## TurboID proximity labelling of sensory neuron proteins in mouse lumbar dorsal root ganglia (1 to 428 of 1284)

A Cre-dependent TurboID biotin ligase, inserted at the Rosa26 locus, was switched on in sensory neurons using an Advillin-Cre driver. After a week of biotin-supplemented drinking water, proteins biotinylated in the L3–L5 dorsal root ganglia were captured on streptavidin. Cre-negative littermates on the same diet served as the control, because their pull-downs contain only endogenously biotinylated proteins and nonspecific binders. Proteins higher in the TurboID mice are therefore candidates for the neuronal proteome of the ganglion.

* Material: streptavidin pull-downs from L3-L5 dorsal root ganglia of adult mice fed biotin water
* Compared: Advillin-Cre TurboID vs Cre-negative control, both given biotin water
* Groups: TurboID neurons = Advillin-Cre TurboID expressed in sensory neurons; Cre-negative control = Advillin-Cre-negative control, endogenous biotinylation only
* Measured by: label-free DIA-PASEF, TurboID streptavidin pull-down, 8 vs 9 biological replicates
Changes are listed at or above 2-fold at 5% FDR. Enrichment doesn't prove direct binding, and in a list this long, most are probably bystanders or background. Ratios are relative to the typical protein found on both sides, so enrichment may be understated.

Of 2628 proteins tested, 1284 were enriched.

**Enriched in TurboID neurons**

| gene | accession | fold | consistent replicates |
| --- | --- | --- | --- |
| Uqcrc2 | Q9DB77 | 47x | 8/8 |
| Cplx1 | P63040 | 23x | 8/8 |
| Dock5 | B2RY04 | 16x | 8/8 |
| Trarg1 | Q8C838 | 15x | 8/8 |
| Grsf1 | Q8C5Q4 | 15x | 8/8 |
| Kpnb1 | P70168 | 14x | 8/8 |
| Maco1 | Q7TQE6 | 12x | 8/8 |
| Wipf3 | P0C7L0 | 12x | 8/8 |
| Acsl4 | Q9QUJ7 | 12x | 8/8 |
| Cplx2 | P84086 | 11x | 8/8 |
| Ralyl | Q8BTF8 | 11x | 8/8 |
| Trpv1 | Q704Y3 | 11x | 8/8 |
| Vti1b | O88384 | 11x | 8/8 |
| Hnrnpa0 | Q9CX86 | 11x | 8/8 |
| Phf24 | Q80TL4 | 10x | 8/8 |
| Slc25a4/Slc25a5 | P48962 | 10x | 8/8 |
| Rabl3 | Q9D4V7 | 10x | 8/8 |
| Relch | Q148V7 | 9.9x | 8/8 |
| Hbs1l | Q69ZS7 | 9.7x | 8/8 |
| Gga3 | Q8BMI3 | 9.5x | 8/8 |
| Cisd1 | Q91WS0 | 9.4x | 8/8 |
| Cend1 | Q9JKC6 | 9.4x | 8/8 |
| Kif5a | P33175 | 9.3x | 8/8 |
| Ubl4a | P21126 | 8.9x | 8/8 |
| Golga1 | Q9CW79 | 8.8x | 8/8 |
| Gosr1 | O88630 | 8.8x | 8/8 |
| Impact | O55091 | 8.6x | 8/8 |
| Aktip | Q64362 | 8.5x | 8/8 |
| Rps20 | P60867 | 8.5x | 8/8 |
| Cops7a | Q9CZ04 | 8.5x | 8/8 |
| Pcp4l1 | Q6W8Q3 | 8.4x | 8/8 |
| Tmod1 | P49813 | 8.2x | 8/8 |
| Ubap2 | Q91VX2 | 8.2x | 8/8 |
| Psmc4 | P54775 | 8.1x | 8/8 |
| Habp4 | Q9JKS5 | 8.1x | 8/8 |
| Rundc3a | O08576 | 8x | 8/8 |
| Lnpk | Q7TQ95 | 8x | 8/8 |
| Snap91 | Q61548 | 8x | 8/8 |
| Add2 | Q9QYB8 | 8x | 8/8 |
| Emd | O08579 | 8x | 8/8 |
| Gpaa1 | Q9WTK3 | 7.9x | 8/8 |
| Cpeb4 | Q7TN98 | 7.9x | 8/8 |
| Rap1gap2 | Q5SVL6 | 7.8x | 8/8 |
| Vapa | Q9WV55 | 7.8x | 8/8 |
| Rpsa | P14206 | 7.8x | 8/8 |
| Calm1/Calm2/Calm3 | P0DP26 | 7.7x | 8/8 |
| Nmt1 | O70310 | 7.7x | 8/8 |
| Eif4e | P63073 | 7.7x | 8/8 |
| Tars1 | Q9D0R2 | 7.6x | 8/8 |
| Gdap1l1 | Q8VE33 | 7.5x | 8/8 |
| Vsnl1 | P62761 | 7.5x | 8/8 |
| Ddx5 | Q61656 | 7.4x | 8/8 |
| Purg | Q8R4E6 | 7.3x | 8/8 |
| Ank1 | Q02357 | 7.3x | 8/8 |
| Eef1a2 | P62631 | 7.2x | 8/8 |
| Pitpnm2 | Q6ZPQ6 | 7.1x | 8/8 |
| Triqk | B2B9E1 | 7.1x | 8/8 |
| Ttc1 | Q91Z38 | 7x | 8/8 |
| Jpt1 | P97825 | 7x | 8/8 |
| Cadps | Q80TJ1 | 7x | 8/8 |
| Vars1 | Q9Z1Q9 | 6.9x | 8/8 |
| Psmc3 | O88685 | 6.9x | 8/8 |
| Rps3a | P97351 | 6.9x | 8/8 |
| Rpl19 | P84099 | 6.8x | 8/8 |
| Nexn | Q7TPW1 | 6.8x | 8/8 |
| Abhd12 | Q99LR1 | 6.7x | 8/8 |
| Pigu | Q8K358 | 6.7x | 8/8 |
| Rtn3 | Q9ES97 | 6.7x | 8/8 |
| Elavl3 | Q60900 | 6.6x | 8/8 |
| Vapb | Q9QY76 | 6.6x | 8/8 |
| Kcna2 | P63141 | 6.6x | 8/8 |
| Cmas | Q99KK2 | 6.6x | 8/8 |
| Copz1 | P61924 | 6.5x | 8/8 |
| Rer1 | Q9CQU3 | 6.5x | 8/8 |
| Map7 | O88735 | 6.5x | 8/8 |
| Plekha2 | Q9ERS5 | 6.4x | 8/8 |
| Vezt | Q3ZK22 | 6.4x | 8/8 |
| Tgoln1 | Q62313 | 6.4x | 8/8 |
| Erh | P84089 | 6.3x | 8/8 |
| Elavl4 | Q61701 | 6.2x | 8/8 |
| Reep5 | Q60870 | 6.1x | 8/8 |
| Ncdn | Q9Z0E0 | 6.1x | 8/8 |
| Rps2 | P25444 | 6.1x | 8/8 |
| Ermp1 | Q3UVK0 | 5.9x | 8/8 |
| Spata2 | Q8K004 | 5.8x | 8/8 |
| Eif5 | P59325 | 5.8x | 8/8 |
| Palmd | Q9JHU2 | 5.8x | 8/8 |
| Rpl29 | P47915 | 5.7x | 8/8 |
| Commd2 | Q8BXC6 | 5.7x | 8/8 |
| Ubap1 | Q8BH48 | 5.6x | 8/8 |
| Skp1 | Q9WTX5 | 5.6x | 8/8 |
| Stx7 | O70439 | 5.5x | 8/8 |
| Prrc2b | Q7TPM1 | 5.5x | 8/8 |
| Sncb | Q91ZZ3 | 5.5x | 8/8 |
| Fkbp8 | O35465 | 5.5x | 8/8 |
| Tmx3 | Q8BXZ1 | 5.5x | 8/8 |
| Eif3g | Q9Z1D1 | 5.4x | 8/8 |
| Wdr91 | Q7TMQ7 | 5.4x | 8/8 |
| Ap3s1 | Q9DCR2 | 5.4x | 8/8 |
| Ciapin1 | Q8WTY4 | 5.4x | 8/8 |
| Uba2 | Q9Z1F9 | 5.4x | 8/8 |
| Rida | P52760 | 5.3x | 8/8 |
| Eif3c | Q8R1B4 | 5.3x | 8/8 |
| Ap3s2 | Q8BSZ2 | 5.3x | 8/8 |
| Dync1i1 | O88485 | 5.3x | 8/8 |
| Scfd2 | Q8BTY8 | 5.3x | 8/8 |
| Tceal5 | Q8CCT4 | 5.3x | 8/8 |
| Rps12 | P63323 | 5.3x | 8/8 |
| Snap47 | Q8R570 | 5.2x | 8/8 |
| Arfip2 | Q8K221 | 5.2x | 8/8 |
| Psmd1 | Q3TXS7 | 5.2x | 8/8 |
| Nufip2 | Q5F2E7 | 5.2x | 8/8 |
| Lnpep | Q8C129 | 5.2x | 8/8 |
| Spats2 | Q8K1N4 | 5.2x | 8/8 |
| Rpl24 | Q8BP67 | 5.2x | 8/8 |
| Prph | P15331 | 5.1x | 8/8 |
| Pcbp3 | P57722 | 5.1x | 8/8 |
| Ythdf3 | Q8BYK6 | 5x | 8/8 |
| Bag3 | Q9JLV1 | 5x | 8/8 |
| Ppp3ca | P63328 | 5x | 8/8 |
| Atxn2 | O70305 | 5x | 8/8 |
| Rimkla | Q6PFX8 | 5x | 8/8 |
| Ppp3cb/Ppp3ca | P48453 | 5x | 8/8 |
| Wdr59 | Q8C0M0 | 5x | 8/8 |
| Cnst | Q8CBC4 | 5x | 8/8 |
| Rpl30 | P62889 | 4.9x | 8/8 |
| Srp68 | Q8BMA6 | 4.9x | 8/8 |
| Dbn1 | Q9QXS6 | 4.9x | 8/8 |
| Drg2 | Q9QXB9 | 4.9x | 8/8 |
| Rpl14 | Q9CR57 | 4.9x | 8/8 |
| Hmox2 | O70252 | 4.9x | 8/8 |
| Map7d2 | A2AG50 | 4.9x | 8/8 |
| Prkra | Q9WTX2 | 4.9x | 8/8 |
| Zdhhc3 | Q8R173 | 4.9x | 8/8 |
| Nap1l1 | P28656 | 4.9x | 8/8 |
| Glmn | Q8BZM1 | 4.8x | 8/8 |
| Osbpl3 | Q9DBS9 | 4.8x | 8/8 |
| Rufy2 | Q8R4C2 | 4.8x | 8/8 |
| Stbd1 | Q8C7E7 | 4.8x | 8/8 |
| Atxn2l | Q7TQH0 | 4.8x | 8/8 |
| Gas7 | Q60780 | 4.7x | 8/8 |
| G3bp2 | P97379 | 4.7x | 8/8 |
| Arfgef3 | Q3UGY8 | 4.7x | 8/8 |
| Wdr45 | Q91VM3 | 4.7x | 8/8 |
| Uprt | B1AVZ0 | 4.6x | 8/8 |
| Cpeb2 | Q812E0 | 4.6x | 8/8 |
| Inpp1 | P49442 | 4.6x | 8/8 |
| Parg | O88622 | 4.6x | 8/8 |
| Irgq | Q8VIM9 | 4.6x | 8/8 |
| Pym1 | Q8CHP5 | 4.6x | 8/8 |
| Ccdc124 | Q9D8X2 | 4.5x | 8/8 |
| Pcbp2 | Q61990 | 4.5x | 8/8 |
| Stau2 | Q8CJ67 | 4.5x | 8/8 |
| Carhsp1 | Q9CR86 | 4.5x | 8/8 |
| Ktn1 | Q61595 | 4.5x | 8/8 |
| Prune2 | Q52KR3 | 4.5x | 8/8 |
| Rpl7a | P12970 | 4.5x | 8/8 |
| Usp14 | Q9JMA1 | 4.5x | 8/8 |
| Baiap2l1 | Q9DBJ3 | 4.5x | 8/8 |
| Golga5 | Q9QYE6 | 4.5x | 8/8 |
| Grk2 | Q99MK8 | 4.4x | 8/8 |
| Slc6a15 | Q8BG16 | 4.4x | 8/8 |
| Sqstm1 | Q64337 | 4.4x | 8/8 |
| Copb2 | O55029 | 4.4x | 8/8 |
| Pdxdc1 | Q99K01 | 4.4x | 8/8 |
| Fam114a2 | Q8VE88 | 4.4x | 8/8 |
| Eif3b | Q8JZQ9 | 4.3x | 8/8 |
| Arfgef1 | G3X9K3 | 4.3x | 8/8 |
| Scamp1 | Q8K021 | 4.3x | 8/8 |
| Btf3l4 | Q9CQH7 | 4.2x | 8/8 |
| Slc25a5 | P51881 | 4.2x | 8/8 |
| Tigar | Q8BZA9 | 4.2x | 8/8 |
| Camlg | P49070 | 4.2x | 8/8 |
| Gcc1 | Q9D4H2 | 4.2x | 8/8 |
| Sec16a | E9QAT4 | 4.2x | 8/8 |
| Caprin1 | Q60865 | 4.2x | 8/8 |
| Stam | P70297 | 4.2x | 8/8 |
| Nacad | Q5SWP3 | 4.2x | 8/8 |
| Eef1b | O70251 | 4.1x | 8/8 |
| Nefl | P08551 | 4.1x | 8/8 |
| Larp4 | Q8BWW4 | 4.1x | 8/8 |
| Larp4b | Q6A0A2 | 4.1x | 8/8 |
| Synj1 | Q8CHC4 | 4.1x | 8/8 |
| Crtc2 | Q3U182 | 4.1x | 8/8 |
| Syn1 | O88935 | 4.1x | 8/8 |
| Fundc2 | Q9D6K8 | 4.1x | 8/8 |
| Eif3f | Q9DCH4 | 4.1x | 8/8 |
| Ddx3x | Q62167 | 4.1x | 8/8 |
| Syncrip | Q7TMK9 | 4x | 8/8 |
| Safb | D3YXK2 | 4x | 8/8 |
| Gorasp2 | Q99JX3 | 4x | 8/8 |
| Tecr | Q9CY27 | 4x | 8/8 |
| Usp10 | P52479 | 4x | 8/8 |
| Cacybp | Q9CXW3 | 4x | 8/8 |
| Nap1l4 | Q78ZA7 | 4x | 8/8 |
| Atl1 | Q8BH66 | 3.9x | 8/8 |
| Aftph | Q80WT5 | 3.9x | 8/8 |
| Pak1 | O88643 | 3.9x | 8/8 |
| Dgki | D3YWQ0 | 3.9x | 8/8 |
| Qars1 | Q8BML9 | 3.9x | 8/8 |
| Ahsa1 | Q8BK64 | 3.9x | 8/8 |
| Exoc8 | Q6PGF7 | 3.9x | 8/8 |
| Ppid | Q9CR16 | 3.9x | 8/8 |
| Aimp1 | P31230 | 3.9x | 8/8 |
| Tom1 | O88746 | 3.9x | 8/8 |
| Tdrd3 | Q91W18 | 3.9x | 8/8 |
| Tpd52 | Q62393 | 3.9x | 8/8 |
| Prkar2b | P31324 | 3.8x | 8/8 |
| Enah | Q03173 | 3.8x | 8/8 |
| Lsm12 | Q9D0R8 | 3.8x | 8/8 |
| Fxr1 | Q61584 | 3.7x | 8/8 |
| Ddx6 | P54823 | 3.7x | 8/8 |
| Cdv3 | Q4VAA2 | 3.7x | 8/8 |
| Prkcd | P28867 | 3.7x | 8/8 |

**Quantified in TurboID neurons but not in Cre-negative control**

| symbol | protein id | replicates detected |
| --- | --- | --- |
| Tuba8 | Q9JJZ2 | 8/8 |
| H2bc7/H2bc14/H2bc3/… | P10853 | 8/8 |
| Mbnl2/Mbnl1 | Q8C181 | 8/8 |
| Tut7 | Q5BLK4 | 8/8 |
| Sos2 | Q02384 | 8/8 |
| Cog4 | Q8R1U1 | 8/8 |
| Exoc1 | Q8R3S6 | 8/8 |
| Rps27a | P62983 | 8/8 |
| Pum1 | Q80U78 | 8/8 |
| Rbms3/Rbms1 | Q8BWL5 | 8/8 |
| Ebag9 | Q9D0V7 | 8/8 |
| Mcrip1 | Q3UGS4 | 8/8 |
| Vps36 | Q91XD6 | 8/8 |
| Rbx1 | P62878 | 8/8 |
| Pygm | Q9WUB3 | 8/8 |
| Tceal3 | Q8R0A5 | 8/8 |
| Rel | P15307 | 8/8 |
| Tmsb10 | Q6ZWY8 | 8/8 |
| Washc1 | Q8VDD8 | 8/8 |
| Mtss1 | Q8R1S4 | 8/8 |
| Cbll1 | Q9JIY2 | 8/8 |
| Praf2 | Q9JIG8 | 8/8 |
| Sdcbp | O08992 | 8/8 |
| Me2 | Q99KE1 | 8/8 |
| Tsc22d1 | P62500 | 8/8 |
| Mtus1 | Q5HZI1 | 8/8 |
| Ociad1 | Q9CRD0 | 8/8 |
| Aqp1 | Q02013 | 8/8 |
| Ndufa10 | Q99LC3 | 8/8 |
| Grk3/Grk2 | Q3UYH7 | 8/8 |
| Diras1 | Q91Z61 | 8/8 |
| Plpbp | Q9Z2Y8 | 8/8 |
| Dctn3 | Q9Z0Y1 | 8/8 |
| Ccdc92 | Q8VDN4 | 8/8 |
| Zdhhc7 | Q91WU6 | 8/8 |
| Xiap | Q60989 | 8/8 |
| Pex5 | O09012 | 8/8 |
| Necap1 | Q9CR95 | 8/8 |
| Ndufs7 | Q9DC70 | 8/8 |
| Lsm11 | Q8BUV6 | 8/8 |
| Stard3nl | Q9DCI3 | 8/8 |
| Zc2hc1a | Q8BJH1 | 8/8 |
| Ythdf2 | Q91YT7 | 8/8 |
| Kcna1 | P16388 | 8/8 |
| Vma21 | Q78T54 | 8/8 |
| Btf3 | Q64152 | 8/8 |
| Trio | Q0KL02 | 8/8 |
| Aimp2 | Q8R010 | 8/8 |
| Ano8 | Q6PB70 | 8/8 |
| Ube2j1 | Q9JJZ4 | 8/8 |
| Nrbf2 | Q8VCQ3 | 8/8 |
| Syn2 | Q64332 | 8/8 |
| Cnot1 | Q6ZQ08 | 8/8 |
| Mepce | Q8K3A9 | 8/8 |
| Ag2 | Q3UPL5 | 8/8 |
| Ndufaf2 | Q59J78 | 8/8 |
| Zwint | Q9CQU5 | 8/8 |
| Mapk1 | P63085 | 8/8 |
| Sh3gl2 | Q62420 | 8/8 |
| Rbmxl1/Rbmx | Q91VM5 | 8/8 |
| Frmd4b | Q920B0 | 8/8 |
| Casz1 | Q9CWL2 | 8/8 |
| Basp1 | Q91XV3 | 8/8 |
| Smarcc1/Smarcc2 | P97496 | 8/8 |
| Plekhd1 | B2RPU2 | 8/8 |
| Tut4 | B2RX14 | 8/8 |
| Rnf14 | Q9JI90 | 8/8 |
| Mapk9 | Q9WTU6 | 8/8 |
| Rpp30 | O88796 | 8/8 |
| Tmx4 | Q8C0L0 | 8/8 |
| Q8WUR0 | Q8WUR0 | 8/8 |
| Ube2m | P61082 | 8/8 |
| Bnip3 | O55003 | 8/8 |
| Ocrl | Q6NVF0 | 8/8 |
| Denr | Q9CQJ6 | 8/8 |
| Coprs | Q9CQ13 | 8/8 |
| Irs2 | P81122 | 8/8 |
| Ina | P46660 | 8/8 |
| Ncbp2 | Q9CQ49 | 8/8 |
| Bcl2l13 | P59017 | 8/8 |
| Acbd3 | Q8BMP6 | 8/8 |
| Jph3 | Q9ET77 | 8/8 |
| Tmf1 | B9EKI3 | 8/8 |
| Tdrkh | Q80VL1 | 8/8 |
| C2cd2 | E9Q3C1 | 8/8 |
| Slc27a4 | Q91VE0 | 8/8 |
| Cadm3 | Q99N28 | 8/8 |
| Sfn/Ywhag/Ywhae/… | O70456 | 8/8 |
| Cltb | Q6IRU5 | 8/8 |
| Naa10 | Q9QY36 | 8/8 |
| Syngr3 | Q8R191 | 8/8 |
| Mtfr1l | Q9CWE0 | 8/8 |
| Nat8l | Q3UGX3 | 8/8 |
| Arhgap21 | Q6DFV3 | 8/8 |
| Arfgap3 | Q9D8S3 | 8/8 |
| Ptma | P26350 | 8/8 |
| Tpgs2 | Q66JT5 | 8/8 |
| Iscu | Q9D7P6 | 8/8 |
| Qrich1 | Q3UA37 | 8/8 |
| Slc38a1 | Q8K2P7 | 8/8 |
| Kifap3 | P70188 | 8/8 |
| Reep1 | Q8BGH4 | 8/8 |
| Clybl | Q8R4N0 | 8/8 |
| Ecpas | Q6PDI5 | 8/8 |
| Crtc1 | Q68ED7 | 8/8 |
| Ssbp3 | Q9D032 | 8/8 |
| Dbt | P53395 | 8/8 |
| Vps26c | O35075 | 8/8 |
| Elapor2 | Q3UZV7 | 8/8 |
| Dok4 | Q99KE3 | 8/8 |
| Cntnap1 | O54991 | 8/8 |
| Bet1l | O35153 | 8/8 |
| Rragd/Rragc | Q7TT45 | 8/8 |
| Cops4 | O88544 | 8/8 |
| Capns1 | O88456 | 8/8 |
| Cops5 | O35864 | 8/8 |
| Syt6 | Q9R0N8 | 8/8 |
| Ubxn7 | Q6P5G6 | 8/8 |
| Pdcl | Q9DBX2 | 8/8 |
| Srgap3 | Q812A2 | 8/8 |
| Fkbp4 | P30416 | 8/8 |
| Rragc | Q99K70 | 8/8 |
| Cers1 | P27545 | 8/8 |
| Maged1 | Q9QYH6 | 8/8 |
| Nae1 | Q8VBW6 | 8/8 |
| Psmb4 | P99026 | 8/8 |
| Iap | P03975 | 8/8 |
| Phyhipl | Q8BGT8 | 8/8 |
| Ppp1r1c | Q8BKK4 | 8/8 |
| Golga3 | P55937 | 8/8 |
| Prmt8 | Q6PAK3 | 8/8 |
| Zyg11b | Q3UFS0 | 8/8 |
| Prxl2b | Q9DB60 | 8/8 |
| Fbxw11 | Q5SRY7 | 8/8 |
| Cluh | Q5SW19 | 8/8 |
| Uba5 | Q8VE47 | 8/8 |
| Zfyve19 | Q9DAZ9 | 8/8 |
| Hint1 | P70349 | 8/8 |
| Zfand6 | Q9DCH6 | 8/8 |
| Ggt7 | Q99JP7 | 8/8 |
| Alkbh3 | Q8K1E6 | 8/8 |
| Kcnb2 | A6H8H5 | 8/8 |
| Stx8 | O88983 | 8/8 |
| Ttc9c | Q810A3 | 8/8 |
| Hnrnph2 | P70333 | 8/8 |
| Dffa | O54786 | 8/8 |
| Bicra | F8VPZ9 | 8/8 |
| Nav1 | Q8CH77 | 8/8 |
| Ptgir | P43252 | 8/8 |
| Cadm1 | Q8R5M8 | 8/8 |
| Mtch1 | Q791T5 | 8/8 |
| Camsap3 | Q80VC9 | 8/8 |
| Tmem65 | Q4VAE3 | 8/8 |
| Ryr2 | E9Q401 | 8/8 |
| Mff | Q6PCP5 | 8/8 |
| Tnik | P83510 | 8/8 |
| Rhbdd2 | Q8VEK2 | 8/8 |
| Cpsf4 | Q8BQZ5 | 8/8 |
| Eif2b4 | Q61749 | 8/8 |
| Nif3l1 | Q9EQ80 | 8/8 |
| Fam222b | Q6P539 | 8/8 |
| Dis3l2 | Q8CI75 | 8/8 |
| Ythdc2 | B2RR83 | 8/8 |
| Zw10 | O54692 | 8/8 |
| Setd3 | Q91WC0 | 8/8 |
| Slc35a2 | Q9R0M8 | 8/8 |
| Parp4 | E9PYK3 | 8/8 |
| Csnk1d/Csnk1e | Q9DC28 | 8/8 |
| Snrpc | Q62241 | 8/8 |
| Tbcel | Q8C5W3 | 8/8 |
| Ica1 | P97411 | 8/8 |
| Cdr2l | A2A6T1 | 8/8 |
| Abi2 | P62484 | 8/8 |
| Pam16 | Q9CQV1 | 8/8 |
| Akr7a2 | Q8CG76 | 8/8 |
| Rpn2 | Q9DBG6 | 8/8 |
| Diras2 | Q5PR73 | 8/8 |
| P33monox | Q9DBN4 | 8/8 |
| Sytl2 | Q99N50 | 8/8 |
| Tppp | Q7TQD2 | 8/8 |
| Palm3 | A2TJV2 | 8/8 |
| S100a13 | P97352 | 8/8 |
| Pdcd5 | P56812 | 8/8 |
| Dock3 | Q8CIQ7 | 8/8 |
| Stx18 | Q8VDS8 | 8/8 |
| Fkbp5 | Q64378 | 8/8 |
| Camk2b | P28652 | 8/8 |
| Trim67 | Q505D9 | 8/8 |
| Eef1e1 | Q9D1M4 | 8/8 |
| Ap1b1/Ap2b1 | O35643 | 8/8 |
| Abcf3 | Q8K268 | 8/8 |
| Pip4p1 | Q3TWL2 | 8/8 |
| Kiaa0513 | Q8R0A7 | 8/8 |
| Arpp21 | Q9DCB4 | 8/8 |
| Commd8 | Q9CZG3 | 8/8 |
| Dgke | Q9R1C6 | 8/8 |
| Mpi | Q924M7 | 8/8 |
| Chchd3 | Q9CRB9 | 8/8 |
| Map9 | Q3TRR0 | 8/8 |
| Syp | Q62277 | 8/8 |
| Mapk8ip3 | Q9ESN9 | 8/8 |
| Syvn1 | Q9DBY1 | 8/8 |
| Osbpl6 | Q8BXR9 | 8/8 |
| Dhrs7 | Q9CXR1 | 8/8 |
| Syndig1 | A2ANU3 | 8/8 |
| S100a10 | P08207 | 8/8 |
| Sync | Q9EPM5 | 8/8 |
| Wbp2 | P97765 | 8/8 |
| Pacsin2 | Q9WVE8 | 8/8 |
| Aspscr1 | Q8VBT9 | 8/8 |
| Txnl1 | Q8CDN6 | 8/8 |
| Ppm1b | P36993 | 8/8 |
| Rc3h2 | P0C090 | 8/8 |
| Slc7a14 | Q8BXR1 | 8/8 |

The most enriched proteins include complexin-1 and -2, the capsaicin receptor Trpv1 and the neuronal kinesin Kif5a, which fits labelling within sensory neuron cell bodies. Values reflect how well each protein was labelled and captured, not its abundance in the tissue. The result is a neuron-enriched proteome rather than a strictly neuron-specific one.